Chlorocebus sabaeus DEAH-box helicase 8 (DHX8) [A0A0D9S174]

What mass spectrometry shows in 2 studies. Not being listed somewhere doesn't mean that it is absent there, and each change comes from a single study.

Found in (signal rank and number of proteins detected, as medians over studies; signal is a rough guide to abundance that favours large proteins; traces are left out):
Vero E6 cells; no. 2500 of 6100 (1 study)
Vero E6 cells (Chlorocebus sabaeus with Severe acute respiratory syndrome coronavirus 2); no. 2800 of 6100 (1 study)
COS-7 cells; no. 3200 of 7900 (1 study)